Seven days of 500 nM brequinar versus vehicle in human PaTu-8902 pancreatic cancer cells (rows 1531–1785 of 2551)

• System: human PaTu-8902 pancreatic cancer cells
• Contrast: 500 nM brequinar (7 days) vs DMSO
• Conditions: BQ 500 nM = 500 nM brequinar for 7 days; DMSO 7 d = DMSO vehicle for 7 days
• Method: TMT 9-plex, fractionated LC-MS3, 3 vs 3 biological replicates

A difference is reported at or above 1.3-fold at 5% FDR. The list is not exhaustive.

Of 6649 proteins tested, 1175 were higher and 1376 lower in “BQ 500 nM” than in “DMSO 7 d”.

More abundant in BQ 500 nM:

| symbol | accession | protein name | fold change | same direction in |
| --- | --- | --- | --- | --- |
| LETM1 | O95202 | Mitochondrial proton/calcium exchanger protein | 1.4x | 3/3 |
| ATP6V1F | Q16864 | V-type proton ATPase subunit F | 1.4x | 3/3 |
| MTRF1 | O75570 | Peptide chain release factor 1, mitochondrial | 1.4x | 3/3 |
| OSGEP | Q9NPF4 | tRNA N6-adenosine threonylcarbamoyltransferase | 1.4x | 3/3 |
| SPAG1 | Q07617 | Sperm-associated antigen 1 | 1.4x | 3/3 |
| FUT8 | Q9BYC5 | Alpha-(1,6)-fucosyltransferase | 1.4x | 3/3 |
| PHLDB2 | Q86SQ0 | Pleckstrin homology-like domain family B member 2 | 1.4x | 3/3 |
| SERPINB1 | P30740 | Leukocyte elastase inhibitor | 1.4x | 3/3 |
| TMED4 | Q7Z7H5 | Transmembrane emp24 domain-containing protein 4 | 1.4x | 3/3 |
| LETMD1 | Q6P1Q0 | LETM1 domain-containing protein 1 | 1.4x | 3/3 |
| CTSB | P07858 | Cathepsin B | 1.4x | 3/3 |
| SSBP1 | Q04837 | Single-stranded DNA-binding protein, mitochondrial | 1.4x | 3/3 |
| APOL2 | Q9BQE5 | Apolipoprotein L2 | 1.4x | 3/3 |
| PARP14 | Q460N5 | Protein mono-ADP-ribosyltransferase PARP14 | 1.4x | 3/3 |
| B3GALT4 | O96024 | Beta-1,3-galactosyltransferase 4 | 1.4x | 3/3 |
| LMNA | P02545 | Prelamin-A/C | 1.4x | 3/3 |
| TMEM186 | Q96B77 | Transmembrane protein 186 | 1.4x | 3/3 |
| CDC7 | O00311 | Cell division cycle 7-related protein kinase | 1.4x | 3/3 |
| MRPS12 | O15235 | Small ribosomal subunit protein uS12m | 1.4x | 3/3 |
| FRMD5 | Q7Z6J6 | FERM domain-containing protein 5 | 1.4x | 3/3 |
| COQ6 | Q9Y2Z9 | Ubiquinone biosynthesis monooxygenase COQ6, mitochondrial | 1.4x | 3/3 |
| SNX13 | Q9Y5W8 | Sorting nexin-13 | 1.4x | 3/3 |
| HSPD1 | P10809 | 60 kDa heat shock protein, mitochondrial | 1.4x | 3/3 |
| NPC1 | O15118 | NPC intracellular cholesterol transporter 1 | 1.4x | 3/3 |
| TMED5 | Q9Y3A6 | Transmembrane emp24 domain-containing protein 5 | 1.4x | 3/3 |
| CTNNB1 | P35222 | Catenin beta-1 | 1.4x | 3/3 |
| GDAP2 | Q9NXN4 | Ganglioside-induced differentiation-associated protein 2 | 1.4x | 3/3 |
| TTC13 | Q8NBP0 | Tetratricopeptide repeat protein 13 | 1.4x | 3/3 |
| DPM1 | O60762 | Dolichol-phosphate mannosyltransferase subunit 1 | 1.4x | 3/3 |
| SOD2 | P04179 | Superoxide dismutase [Mn], mitochondrial | 1.4x | 3/3 |
| CFAP47 | Q6ZTR5 | Cilia- and flagella-associated protein 47 | 1.4x | 3/3 |
| DECR1 | Q16698 | 2,4-dienoyl-CoA reductase [(3E)-enoyl-CoA-producing], mitochondrial | 1.4x | 3/3 |
| AFG3L2 | Q9Y4W6 | Mitochondrial inner membrane m-AAA protease component AFG3L2 | 1.4x | 3/3 |
| ANKFY1 | Q9P2R3 | Rabankyrin-5 | 1.4x | 3/3 |
| TNIP1 | Q15025 | TNFAIP3-interacting protein 1 | 1.4x | 3/3 |
| CACNA2D1 | P54289 | Voltage-dependent calcium channel subunit alpha-2/delta-1 | 1.4x | 3/3 |
| ATP5PD | O75947 | ATP synthase peripheral stalk subunit d, mitochondrial | 1.4x | 3/3 |
| CARD19 | Q96LW7 | Caspase recruitment domain-containing protein 19 | 1.4x | 3/3 |
| ABHD6 | Q9BV23 | Monoacylglycerol lipase ABHD6 | 1.4x | 3/3 |
| TPM1 | B7Z596 | B7Z596_HUMAN Tropomyosin alpha-1 chain | 1.4x | 3/3 |
| TMEM51 | Q9NW97 | Transmembrane protein 51 | 1.4x | 3/3 |
| LRCH4 | O75427 | Leucine-rich repeat and calponin homology domain-containing protein 4 | 1.4x | 3/3 |
| CTSZ | Q9UBR2 | Cathepsin Z | 1.4x | 3/3 |
| SLC66A2 | Q8N2U9 | Solute carrier family 66 member 2 | 1.4x | 3/3 |
| UQCRC1 | P31930 | Cytochrome b-c1 complex subunit 1, mitochondrial | 1.4x | 3/3 |
| PDHB | P11177 | Pyruvate dehydrogenase E1 component subunit beta, mitochondrial | 1.4x | 3/3 |
| MCUR1 | Q96AQ8 | Mitochondrial calcium uniporter regulator 1 | 1.4x | 3/3 |
| HSD17B8 | Q92506 | (3R)-3-hydroxyacyl-CoA dehydrogenase | 1.4x | 3/3 |
| MICB | Q29980 | MHC class I polypeptide-related sequence B | 1.4x | 3/3 |
| ARHGEF17 | Q96PE2 | Rho guanine nucleotide exchange factor 17 | 1.4x | 3/3 |
| CDC25B | P30305 | M-phase inducer phosphatase 2 | 1.4x | 3/3 |
| CDIPT | O14735 | CDP-diacylglycerol--inositol 3-phosphatidyltransferase | 1.4x | 3/3 |
| MANEAL | Q5VSG8 | Glycoprotein endo-alpha-1,2-mannosidase-like protein | 1.4x | 3/3 |
| NUP210 | Q8TEM1 | Nuclear pore membrane glycoprotein 210 | 1.4x | 3/3 |
| REEP5 | Q00765 | Receptor expression-enhancing protein 5 | 1.4x | 3/3 |
| JADE3 | Q92613 | Protein Jade-3 | 1.4x | 3/3 |
| RETREG3 | Q86VR2 | Reticulophagy regulator 3 | 1.4x | 3/3 |
| FKRP | Q9H9S5 | Ribitol 5-phosphate transferase FKRP | 1.4x | 3/3 |
| CD58 | P19256 | Lymphocyte function-associated antigen 3 | 1.4x | 3/3 |
| ZCCHC17 | Q9NP64 | Zinc finger CCHC domain-containing protein 17 | 1.4x | 3/3 |
| TWSG1 | Q9GZX9 | Twisted gastrulation protein homolog 1 | 1.4x | 3/3 |
| PARP1 | P09874 | Poly [ADP-ribose] polymerase 1 | 1.4x | 3/3 |
| IDH3A | P50213 | Isocitrate dehydrogenase [NAD] subunit alpha, mitochondrial | 1.4x | 3/3 |
| AGPS | O00116 | Alkyldihydroxyacetonephosphate synthase, peroxisomal | 1.4x | 3/3 |
| TEX264 | Q9Y6I9 | Testis-expressed protein 264 | 1.4x | 3/3 |
| MTRES1 | Q9P0P8 | Mitochondrial transcription rescue factor 1 | 1.4x | 3/3 |
| EFR3A | Q14156 | Protein EFR3 homolog A | 1.4x | 3/3 |
| CHCHD4 | Q8N4Q1 | Mitochondrial intermembrane space import and assembly protein 40 | 1.4x | 3/3 |
| C1GALT1 | Q9NS00 | Glycoprotein-N-acetylgalactosamine 3-beta-galactosyltransferase 1 | 1.4x | 3/3 |
| RIC1 | Q4ADV7 | Guanine nucleotide exchange factor subunit RIC1 | 1.4x | 3/3 |
| SUPV3L1 | Q8IYB8 | ATP-dependent RNA helicase SUPV3L1, mitochondrial | 1.4x | 3/3 |
| SLC44A1 | Q8WWI5 | Choline transporter-like protein 1 | 1.4x | 3/3 |
| WDR45B | Q5MNZ6 | WD repeat domain phosphoinositide-interacting protein 3 | 1.4x | 3/3 |
| NUDT19 | A8MXV4 | Acyl-coenzyme A diphosphatase NUDT19 | 1.4x | 3/3 |
| NLN | Q9BYT8 | Neurolysin, mitochondrial | 1.4x | 3/3 |
| TP53BP1 | Q12888 | TP53-binding protein 1 | 1.4x | 3/3 |
| TMEM214 | Q6NUQ4 | Transmembrane protein 214 | 1.4x | 3/3 |
| PDIA5 | Q14554 | Protein disulfide-isomerase A5 | 1.4x | 3/3 |
| CORO1A | P31146 | Coronin-1A | 1.4x | 3/3 |
| COA7 | Q96BR5 | Cytochrome c oxidase assembly factor 7 | 1.4x | 3/3 |
| PCNX1 | Q96RV3 | Pecanex-like protein 1 | 1.4x | 3/3 |
| NUP58 | Q9BVL2 | Nucleoporin p58/p45 | 1.4x | 3/3 |
| PLA2G15 | Q8NCC3 | Lysosomal phospholipase A and acyltransferase | 1.4x | 3/3 |
| POR | P16435 | NADPH--cytochrome P450 reductase | 1.4x | 3/3 |
| CCNE2 | O96020 | G1/S-specific cyclin-E2 | 1.4x | 3/3 |
| STIM2 | Q9P246 | Stromal interaction molecule 2 | 1.4x | 3/3 |
| PVR | P15151 | Poliovirus receptor | 1.4x | 3/3 |
| KLK10 | O43240 | Kallikrein-10 | 1.4x | 3/3 |
| GTPBP2 | Q9BX10 | GTP-binding protein 2 | 1.4x | 3/3 |
| C8orf82 | Q6P1X6 | UPF0598 protein C8orf82 | 1.4x | 3/3 |
| FAM50A | Q14320 | Protein FAM50A | 1.4x | 3/3 |
| OPA1 | O60313 | Dynamin-like GTPase OPA1, mitochondrial | 1.4x | 3/3 |
| PTGES2 | Q9H7Z7 | Prostaglandin E synthase 2 | 1.4x | 3/3 |
| CCDC71L | Q8N9Z2 | Coiled-coil domain-containing protein 71L | 1.4x | 3/3 |
| FLNB | O75369 | Filamin-B | 1.4x | 3/3 |
| ACBD5 | Q5T8D3 | Acyl-CoA-binding domain-containing protein 5 | 1.4x | 3/3 |
| TRIM14 | Q14142 | Tripartite motif-containing protein 14 | 1.4x | 3/3 |
| HMGN5 | P82970 | High mobility group nucleosome-binding domain-containing protein 5 | 1.4x | 3/3 |
| ZNF326 | Q5BKZ1 | DBIRD complex subunit ZNF326 | 1.4x | 3/3 |
| TTC7A | Q9ULT0 | Tetratricopeptide repeat protein 7A | 1.4x | 3/3 |
| RTN4 | Q9NQC3 | Reticulon-4 | 1.4x | 3/3 |
| ANP32E | Q9BTT0 | Acidic leucine-rich nuclear phosphoprotein 32 family member E | 1.4x | 3/3 |
| ZNF384 | Q8TF68 | Zinc finger protein 384 | 1.4x | 3/3 |
| RFXAP | O00287 | Regulatory factor X-associated protein | 1.4x | 3/3 |
| SERPINH1 | P50454 | Serpin H1 | 1.4x | 3/3 |
| NHLRC3 | Q5JS37 | NHL repeat-containing protein 3 | 1.4x | 3/3 |
| DAXX | Q9UER7 | Death domain-associated protein 6 | 1.4x | 3/3 |
| GBP3 | Q9H0R5 | Guanylate-binding protein 3 | 1.4x | 3/3 |
| CCNA2 | P20248 | Cyclin-A2 | 1.4x | 3/3 |
| TMX4 | Q9H1E5 | Thioredoxin-related transmembrane protein 4 | 1.4x | 3/3 |
| NUP54 | Q7Z3B4 | Nucleoporin p54 | 1.4x | 3/3 |
| RHOT2 | Q8IXI1 | Mitochondrial Rho GTPase 2 | 1.4x | 3/3 |
| LAMB3 | Q13751 | Laminin subunit beta-3 | 1.4x | 3/3 |
| RAD51 | Q06609 | DNA repair protein RAD51 homolog 1 | 1.4x | 3/3 |
| SLC25A36 | Q96CQ1 | Solute carrier family 25 member 36 | 1.4x | 3/3 |
| HCCS | P53701 | Holocytochrome c-type synthase | 1.4x | 3/3 |
| ATP7A | Q04656 | Copper-transporting ATPase 1 | 1.4x | 3/3 |
| TMEM11 | P17152 | Transmembrane protein 11, mitochondrial | 1.4x | 3/3 |
| B3GAT3 | O94766 | Galactosylgalactosylxylosylprotein 3-beta-glucuronosyltransferase 3 | 1.4x | 3/3 |
| ATP5F1C | P36542 | ATP synthase F(1) complex subunit gamma, mitochondrial | 1.4x | 3/3 |
| MGME1 | Q9BQP7 | Mitochondrial genome maintenance exonuclease 1 | 1.4x | 3/3 |
| CCDC127 | Q96BQ5 | Coiled-coil domain-containing protein 127 | 1.4x | 3/3 |
| ANKRD27 | Q96NW4 | Ankyrin repeat domain-containing protein 27 | 1.4x | 3/3 |
| KLF3 | P57682 | Krueppel-like factor 3 | 1.4x | 3/3 |
| USP12 | O75317 | Ubiquitin carboxyl-terminal hydrolase 12 | 1.4x | 3/3 |
| ATP5PO | P48047 | ATP synthase peripheral stalk subunit OSCP, mitochondrial | 1.4x | 3/3 |
| NHSL3 | Q9P206 | NHS-like protein 3 | 1.4x | 3/3 |

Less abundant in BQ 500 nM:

| symbol | accession | description | fold change | same direction in |
| --- | --- | --- | --- | --- |
| DCTN2 | Q13561 | Dynactin subunit 2 | 1.5x | 3/3 |
| UBAC1 | Q9BSL1 | Ubiquitin-associated domain-containing protein 1 | 1.5x | 3/3 |
| TOP3B | O95985 | DNA topoisomerase 3-beta-1 | 1.5x | 3/3 |
| EEF1A2 | Q05639 | Elongation factor 1-alpha 2 | 1.5x | 3/3 |
| GYS1 | P13807 | Glycogen [starch] synthase, muscle | 1.5x | 3/3 |
| ATG4B | Q9Y4P1 | Cysteine protease ATG4B | 1.5x | 3/3 |
| PDPK1 | O15530 | 3-phosphoinositide-dependent protein kinase 1 | 1.5x | 3/3 |
| CHURC1 | Q8WUH1 | Protein Churchill | 1.5x | 3/3 |
| ANKRD16 | Q6P6B7 | Ankyrin repeat domain-containing protein 16 | 1.5x | 3/3 |
| AASDHPPT | Q9NRN7 | L-aminoadipate-semialdehyde dehydrogenase-phosphopantetheinyl transferase | 1.5x | 3/3 |
| PPP5C | P53041 | Serine/threonine-protein phosphatase 5 | 1.5x | 3/3 |
| AGTPBP1 | Q9UPW5 | Cytosolic carboxypeptidase 1 | 1.5x | 3/3 |
| NAA25 | Q14CX7 | N-alpha-acetyltransferase 25, NatB auxiliary subunit | 1.5x | 3/3 |
| PCBP1 | Q15365 | Poly(rC)-binding protein 1 | 1.5x | 3/3 |
| NRDC | O43847 | Nardilysin | 1.5x | 3/3 |
| CHMP2B | Q9UQN3 | Charged multivesicular body protein 2b | 1.5x | 3/3 |
| RGPD5 | Q99666 | RANBP2-like and GRIP domain-containing protein 5/6 | 1.5x | 3/3 |
| IRAK1 | P51617 | Interleukin-1 receptor-associated kinase 1 | 1.5x | 3/3 |
| ARRDC1 | Q8N5I2 | Arrestin domain-containing protein 1 | 1.5x | 3/3 |
| SMG8 | Q8ND04 | Nonsense-mediated mRNA decay factor SMG8 | 1.5x | 3/3 |
| ASAP1 | Q9ULH1 | Arf-GAP with SH3 domain, ANK repeat and PH domain-containing protein 1 | 1.5x | 3/3 |
| UBR4 | Q5T4S7 | E3 ubiquitin-protein ligase UBR4 | 1.5x | 3/3 |
| PFDN4 | Q9NQP4 | Prefoldin subunit 4 | 1.5x | 3/3 |
| TXN | P10599 | Thioredoxin | 1.5x | 3/3 |
| PRTFDC1 | Q9NRG1 | Phosphoribosyltransferase domain-containing protein 1 | 1.5x | 3/3 |
| IRGQ | Q8WZA9 | Immunity-related GTPase family Q protein | 1.5x | 3/3 |
| PRUNE1 | Q86TP1 | Exopolyphosphatase PRUNE1 | 1.5x | 3/3 |
| EMG1 | Q92979 | Ribosomal RNA small subunit methyltransferase NEP1 | 1.5x | 3/3 |
| AP1S1 | P61966 | AP-1 complex subunit sigma-1A | 1.5x | 3/3 |
| TXLNG | Q9NUQ3 | Gamma-taxilin | 1.5x | 3/3 |
| AP3D1 | O14617 | AP-3 complex subunit delta-1 | 1.5x | 3/3 |
| RPS20 | P60866 | Small ribosomal subunit protein uS10 | 1.5x | 3/3 |
| VCL | P18206 | Vinculin | 1.5x | 3/3 |
| HSPH1 | Q92598 | Heat shock protein 105 kDa | 1.5x | 3/3 |
| DHX33 | Q9H6R0 | ATP-dependent RNA helicase DHX33 | 1.5x | 3/3 |
| RNF14 | Q9UBS8 | E3 ubiquitin-protein ligase RNF14 | 1.5x | 3/3 |
| SNX1 | Q13596 | Sorting nexin-1 | 1.5x | 3/3 |
| TBC1D5 | Q92609 | TBC1 domain family member 5 | 1.5x | 3/3 |
| STK10 | O94804 | Serine/threonine-protein kinase 10 | 1.5x | 3/3 |
| NFKBIB | Q15653 | NF-kappa-B inhibitor beta | 1.5x | 3/3 |
| NRBP1 | Q9UHY1 | Nuclear receptor-binding protein | 1.5x | 3/3 |
| PINX1 | Q96BK5 | PIN2/TERF1-interacting telomerase inhibitor 1 | 1.5x | 3/3 |
| CAP1 | Q01518 | Adenylyl cyclase-associated protein 1 | 1.5x | 3/3 |
| PEPD | P12955 | Xaa-Pro dipeptidase | 1.5x | 3/3 |
| IREB2 | P48200 | Iron-responsive element-binding protein 2 | 1.5x | 3/3 |
| AAGAB | Q6PD74 | Alpha- and gamma-adaptin-binding protein p34 | 1.5x | 3/3 |
| SETD3 | Q86TU7 | Actin-histidine N-methyltransferase | 1.5x | 3/3 |
| SMAD3 | P84022 | Mothers against decapentaplegic homolog 3 | 1.5x | 3/3 |
| CAP2 | P40123 | Adenylyl cyclase-associated protein 2 | 1.5x | 3/3 |
| PCBP2 | Q15366 | Poly(rC)-binding protein 2 | 1.5x | 3/3 |
| MAP3K6 | O95382 | Mitogen-activated protein kinase kinase kinase 6 | 1.5x | 3/3 |
| MIF4GD | A9UHW6 | MIF4G domain-containing protein | 1.5x | 3/3 |
| TANGO6 | Q9C0B7 | Transport and Golgi organization protein 6 homolog | 1.5x | 3/3 |
| FBLIM1 | Q8WUP2 | Filamin-binding LIM protein 1 | 1.5x | 3/3 |
| ENO1 | P06733 | Alpha-enolase | 1.5x | 3/3 |
| RPL21 | P46778 | Large ribosomal subunit protein eL21 | 1.5x | 3/3 |
| NKRF | O15226 | NF-kappa-B-repressing factor | 1.5x | 3/3 |
| VBP1 | P61758 | Prefoldin subunit 3 | 1.5x | 3/3 |
| SKIC2 | Q15477 | Superkiller complex protein 2 | 1.5x | 3/3 |
| MAP3K7 | O43318 | Mitogen-activated protein kinase kinase kinase 7 | 1.5x | 3/3 |
| HSPA8 | P11142 | Heat shock cognate 71 kDa protein | 1.5x | 3/3 |
| DDX18 | Q9NVP1 | ATP-dependent RNA helicase DDX18 | 1.5x | 3/3 |
| NAPRT | Q6XQN6 | Nicotinate phosphoribosyltransferase | 1.5x | 3/3 |
| BCOR | Q6W2J9 | BCL-6 corepressor | 1.5x | 3/3 |
| AGL | P35573 | Glycogen debranching enzyme | 1.5x | 3/3 |
| MYBBP1A | Q9BQG0 | Myb-binding protein 1A | 1.5x | 3/3 |
| ADGRA3 | Q8IWK6 | Adhesion G protein-coupled receptor A3 | 1.5x | 3/3 |
| CASP8 | Q14790 | Caspase-8 | 1.5x | 3/3 |
| PLXND1 | Q9Y4D7 | Plexin-D1 | 1.5x | 3/3 |
| UBL7 | Q96S82 | Ubiquitin-like protein 7 | 1.5x | 3/3 |
| WDR36 | Q8NI36 | WD repeat-containing protein 36 | 1.5x | 3/3 |
| COTL1 | Q14019 | Coactosin-like protein | 1.5x | 3/3 |
| CLIC1 | O00299 | Chloride intracellular channel protein 1 | 1.5x | 3/3 |
| CEP170 | Q5SW79 | Centrosomal protein of 170 kDa | 1.5x | 3/3 |
| PPP1R14B | Q96C90 | Protein phosphatase 1 regulatory subunit 14B | 1.5x | 3/3 |
| ACACA | Q13085 | Acetyl-CoA carboxylase 1 | 1.5x | 3/3 |
| PAK4 | O96013 | Serine/threonine-protein kinase PAK 4 | 1.5x | 3/3 |
| SMARCD1 | Q96GM5 | SWI/SNF-related matrix-associated actin-dependent regulator of chromatin subfamily D member 1 | 1.5x | 3/3 |
| PITHD1 | Q9GZP4 | PITH domain-containing protein 1 | 1.5x | 3/3 |
| SUB1 | P53999 | Activated RNA polymerase II transcriptional coactivator p15 | 1.5x | 3/3 |
| CCT4 | P50991 | T-complex protein 1 subunit delta | 1.5x | 3/3 |
| NHSL1 | Q5SYE7 | NHS-like protein 1 | 1.5x | 3/3 |
| KIF5B | P33176 | Kinesin-1 heavy chain | 1.5x | 3/3 |
| DDX3X | O00571 | ATP-dependent RNA helicase DDX3X | 1.5x | 3/3 |
| SH3D19 | Q5HYK7 | SH3 domain-containing protein 19 | 1.5x | 3/3 |
| FAM20C | Q8IXL6 | Extracellular serine/threonine protein kinase FAM20C | 1.5x | 3/3 |
| RPL5 | P46777 | Large ribosomal subunit protein uL18 | 1.5x | 3/3 |
| EIF2B3 | Q9NR50 | Translation initiation factor eIF2B subunit gamma | 1.5x | 3/3 |
| UFC1 | Q9Y3C8 | Ubiquitin-fold modifier-conjugating enzyme 1 | 1.5x | 3/3 |
| GBE1 | Q04446 | 1,4-alpha-glucan-branching enzyme | 1.5x | 3/3 |
| OTUD3 | Q5T2D3 | OTU domain-containing protein 3 | 1.5x | 3/3 |
| RPL15 | P61313 | Large ribosomal subunit protein eL15 | 1.5x | 3/3 |
| ANXA5 | P08758 | Annexin A5 | 1.5x | 3/3 |
| USP8 | P40818 | Ubiquitin carboxyl-terminal hydrolase 8 | 1.5x | 3/3 |
| CSE1L | P55060 | Exportin-2 | 1.5x | 3/3 |
| PDXK | O00764 | Pyridoxal kinase | 1.5x | 3/3 |
| C11orf68 | Q9H3H3 | UPF0696 protein C11orf68 | 1.4x | 3/3 |
| G6PD | P11413 | Glucose-6-phosphate 1-dehydrogenase | 1.4x | 3/3 |
| BICD1 | Q96G01 | Protein bicaudal D homolog 1 | 1.4x | 3/3 |
| NDC80 | O14777 | Kinetochore protein NDC80 homolog | 1.4x | 3/3 |
| TFB1M | Q8WVM0 | Dimethyladenosine transferase 1, mitochondrial | 1.4x | 3/3 |
| SH2D4A | Q9H788 | SH2 domain-containing protein 4A | 1.4x | 3/3 |
| DYNC1I2 | Q13409 | Cytoplasmic dynein 1 intermediate chain 2 | 1.4x | 3/3 |
| KNSTRN | Q9Y448 | Small kinetochore-associated protein | 1.4x | 3/3 |
| RPS27A | P62979 | Ubiquitin-ribosomal protein eS31 fusion protein | 1.4x | 3/3 |
| MLKL | Q8NB16 | Mixed lineage kinase domain-like protein | 1.4x | 3/3 |
| BUB1 | O43683 | Mitotic checkpoint serine/threonine-protein kinase BUB1 | 1.4x | 3/3 |
| ROCK1 | Q13464 | Rho-associated protein kinase 1 | 1.4x | 3/3 |
| SLC38A2 | Q96QD8 | Sodium-coupled neutral amino acid symporter 2 | 1.4x | 3/3 |
| GPR108 | Q9NPR9 | Protein GPR108 | 1.4x | 3/3 |
| ACAP2 | Q15057 | Arf-GAP with coiled-coil, ANK repeat and PH domain-containing protein 2 | 1.4x | 3/3 |
| ARHGAP12 | Q8IWW6 | Rho GTPase-activating protein 12 | 1.4x | 3/3 |
| RPS26P11 | Q5JNZ5 | Putative ribosomal protein eS26-like | 1.4x | 3/3 |
| PYGB | P11216 | Glycogen phosphorylase, brain form | 1.4x | 3/3 |
| PTPN12 | Q05209 | Tyrosine-protein phosphatase non-receptor type 12 | 1.4x | 3/3 |
| IVNS1ABP | Q9Y6Y0 | Influenza virus NS1A-binding protein | 1.4x | 3/3 |
| ZNF317 | Q96PQ6 | Zinc finger protein 317 | 1.4x | 3/3 |
| PPAT | Q06203 | Amidophosphoribosyltransferase | 1.4x | 3/3 |
| GTPBP1 | O00178 | GTP-binding protein 1 | 1.4x | 3/3 |
| AIMP2 | Q13155 | Aminoacyl tRNA synthase complex-interacting multifunctional protein 2 | 1.4x | 3/3 |
| ELP3 | Q9H9T3 | Elongator complex protein 3 | 1.4x | 3/3 |
| CASP3 | P42574 | Caspase-3 | 1.4x | 3/3 |
| WDR4 | P57081 | tRNA (guanine-N(7)-)-methyltransferase non-catalytic subunit WDR4 | 1.4x | 3/3 |
| COPS5 | Q92905 | COP9 signalosome complex subunit 5 | 1.4x | 3/3 |
| RAF1 | P04049 | RAF proto-oncogene serine/threonine-protein kinase | 1.4x | 3/3 |
| SH3GLB2 | Q9NR46 | Endophilin-B2 | 1.4x | 3/3 |
| FAT1 | Q14517 | Protocadherin Fat 1 | 1.4x | 3/3 |
| SMC2 | O95347 | Structural maintenance of chromosomes protein 2 | 1.4x | 3/3 |